**Arabidopsis thaliana Outer envelope pore protein 21B, chloroplastic (OEP21B)**

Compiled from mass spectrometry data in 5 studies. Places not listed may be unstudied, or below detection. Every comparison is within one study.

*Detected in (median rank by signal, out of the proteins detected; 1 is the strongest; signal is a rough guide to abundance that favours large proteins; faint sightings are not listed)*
shoot	no. 2300 of 4400 (3 studies, 2200 to 2900)
mature pollen	no. 2400 of 3700 (1 study)
seedling	no. 4000 of 6800 (1 study)